CRR41 Protein CHLORORESPIRATORY REDUCTION 41, chloroplastic, Arabidopsis thaliana

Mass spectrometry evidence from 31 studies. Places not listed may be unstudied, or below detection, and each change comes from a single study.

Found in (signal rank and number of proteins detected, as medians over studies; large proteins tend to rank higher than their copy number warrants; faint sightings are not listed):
  shoot; rank 1200 of 4400 (3 studies, 820 to 1800)
  leaf; rank 1500 of 3000 (7 studies, 1100 to 2700)
  seedling; rank 1800 of 4500 (12 studies, middle half 1400 to 2300)
  leaf epidermis; rank 1800 of 3700 (1 study)
  whole plant; rank 2400 of 4600 (5 studies, 800 to 2900)
  rosette; rank 3200 of 4600 (2 studies, 2500 to 3800)

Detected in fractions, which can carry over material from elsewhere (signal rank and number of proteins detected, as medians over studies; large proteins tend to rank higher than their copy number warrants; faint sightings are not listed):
  leaf, ammonium sulfate fraction; rank 350 of 1300 (1 study)

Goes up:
  48 h white light vs 0 h (etiolated) — whole seedlings of Arabidopsis thaliana Col-0 grown 3 days in the dark — 2.9-fold (n=3)
  72 h white light vs 0 h (etiolated) — whole seedlings of Arabidopsis thaliana Col-0 grown 3 days in the dark — 6.7-fold (n=3)
  96 h white light vs 0 h (etiolated) — whole seedlings of Arabidopsis thaliana Col-0 grown 3 days in the dark — 6-fold (n=3)

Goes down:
  pNHP2 line vs wild type — leaves of 28-day-old Arabidopsis thaliana plants — 1.5-fold (n=3)
  gun1-101 clpc1 double mutant (20 days) vs wild type (11 days) — seedlings of Arabidopsis thaliana Col-0 — 3.7-fold (n=3)
  bpg2 mutant with heterozygous uS10c deletion vs wild type — 3-day-old Arabidopsis thaliana seedlings — 4-fold (n=3)
  lincomycin vs untreated, in gun1-102 mutant — 6-day-old Arabidopsis thaliana gun1-102 mutant seedlings — quantified only in gun1 control (n=3)
  carbon starvation vs control with carbon — Arabidopsis thaliana Col-0 plants — 2.4-fold (n=4)
  nitrogen starvation vs control with nitrogen — Arabidopsis thaliana Col-0 plants — 4.6-fold (n=4)
  carbon starvation vs control with carbon, in atg5 knockout — Arabidopsis thaliana plants — 2.5-fold (n=4)
  nitrogen starvation vs control with nitrogen, in atg5 knockout — Arabidopsis thaliana plants — 4.9-fold (n=4); this study has 3 more such comparisons